# Equus caballus COQ7 coenzyme Q7 homolog, ubiquinone (yeast)

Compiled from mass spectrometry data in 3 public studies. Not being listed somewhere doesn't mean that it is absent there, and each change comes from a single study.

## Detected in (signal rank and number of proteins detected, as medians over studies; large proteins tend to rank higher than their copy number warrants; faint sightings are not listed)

• right ventricle | #520 of 4600 (1 study)
• left ventricle | #1100 of 3600 (2 studies, 570 to 1700)
• right atrium | #1200 of 3900 (2 studies, 550 to 1900)
• left atrium | #1300 of 3800 (2 studies, 560 to 2000)
• superficial digital flexor tendon | #1800 of 4600 (1 study)
• common digital extensor tendon | #2100 of 3800 (1 study)